## NAT1 (NAT1, isoform D) in Drosophila melanogaster [A1Z968]

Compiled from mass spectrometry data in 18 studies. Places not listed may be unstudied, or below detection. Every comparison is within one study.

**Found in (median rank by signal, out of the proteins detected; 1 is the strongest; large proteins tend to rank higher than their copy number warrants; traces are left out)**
- S2R+ cells	no. 160 of 4200 (1 study)
- testis	no. 830 of 5700 (1 study)
- S2 cells	no. 440 of 1400 (1 study)
- S2 cells (Drosophila melanogaster with Cricket paralysis virus)	no. 450 of 1400 (1 study)
- embryo	no. 500 of 1600 (1 study)
- prepupa	no. 1700 of 6900 (1 study)
- midgut	no. 880 of 1900 (2 studies, 810 to 950)
- female reproductive tract	no. 850 of 1700 (1 study)
- head	no. 1500 of 5300 (3 studies, 1400 to 2600)
- whole body	no. 1600 of 4900 (2 studies, 600 to 2600)
- larva	no. 1900 of 5100 (2 studies, 1700 to 2100)
- flight muscle	no. 1500 of 2200 (1 study)

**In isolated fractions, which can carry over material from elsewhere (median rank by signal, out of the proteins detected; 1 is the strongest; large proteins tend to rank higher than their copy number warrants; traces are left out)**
- S2 cells, lipid droplets	no. 620 of 4100 (1 study)
- Kc167 cells, nucleus	no. 640 of 3600 (1 study)
- L2-4 cells, final pellet	no. 630 of 3300 (1 study)
- embryo, nucleus	no. 780 of 3600 (1 study)

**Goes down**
- POLγ exonuclease-deficient mtDNA mutator vs tamas wild-type control — fat body of third instar Drosophila melanogaster larvae — 2.8× (n=4)